## Caenorhabditis elegans Anillin-like protein 1 (ani-1)

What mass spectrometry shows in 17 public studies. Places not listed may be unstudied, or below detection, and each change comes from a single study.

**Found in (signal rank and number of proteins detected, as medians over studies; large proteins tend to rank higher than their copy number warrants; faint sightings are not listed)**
- young adult: #1200 of 5400 (1 study)
- gonad: #1500 of 2700 (1 study)
- whole animal: #2300 of 5000 (3 studies, 1700 to 2800)
- whole organism: #2200 of 4500 (5 studies, 1400 to 3100)
- whole body: #2900 of 5200 (3 studies, 2100 to 3900)
- L4 larva: #3500 of 6000 (1 study)

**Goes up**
- adult day 10 vs adult day 5 [single whole adult Caenorhabditis elegans worms]: 2.1-fold (n=10)
- day 6 vs day 0, wild type [insoluble protein aggregates from Caenorhabditis elegans]: 2.1-fold (n=3)
- day 5 vs day 1 of adulthood, wild type [whole adult C. elegans worms]: 1.8-fold (n=4)
- day 15 vs day 1 of adulthood, wild type [whole adult C. elegans worms]: 2.2-fold (n=4)

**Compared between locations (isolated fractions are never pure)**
- gonad vs intestine, tissue pooled from five worms [Caenorhabditis elegans]: quantified only in gonad, 5 worms (n=4)